Macaca mulatta Thy-1 membrane glycoprotein (THY1)

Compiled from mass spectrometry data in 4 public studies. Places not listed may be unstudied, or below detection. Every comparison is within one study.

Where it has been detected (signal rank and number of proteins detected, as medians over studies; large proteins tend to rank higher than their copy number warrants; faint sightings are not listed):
* hippocampus | #30 of 5800 (1 study)
* supramarginal gyrus | #33 of 6200 (1 study)
* superior temporal gyrus | #33 of 6000 (1 study)
* frontal pole | #46 of 6000 (1 study)
* hypothalamus | #49 of 6100 (1 study)
* uterus | #220 of 4800 (1 study)
* cecum | #310 of 6500 (1 study)
* dorsolateral prefrontal cortex | #140 of 1100 (1 study)
* cerebrospinal fluid | #130 of 750 (1 study)
* entorhinal cortex | #180 of 1300 (1 study)
* fallopian tube | #390 of 6400 (1 study)
* primary visual cortex | #180 of 1200 (1 study)
* skin of back | #380 of 5300 (1 study)
* ileocecum | #380 of 5300 (1 study)
* femoral artery | #340 of 3500 (1 study)
* femoral vein | #360 of 3300 (1 study)
* carotid artery | #430 of 4500 (1 study)
* aortic arch | #510 of 4800 (1 study)
* lung | #610 of 6200 (1 study)
* stomach | #640 of 6600 (1 study)
* pituitary gland | #720 of 7200 (1 study)
* ovary | #580 of 4400 (1 study)
* duodenum | #730 of 5900 (1 study)
* thyroid gland | #780 of 5000 (1 study)
* adrenal gland | #970 of 7100 (1 study)
* spleen | #940 of 6400 (1 study)
* thymus | #1700 of 6800 (1 study)
* kidney | #1800 of 5900 (1 study)
* facial skin | #1400 of 3400 (1 study)
* liver | #2600 of 4900 (1 study)

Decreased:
* albumin-depleted amniotic fluid from pregnant rhesus macaques | gestation day 135 vs day 85 | 1.8× (n=7)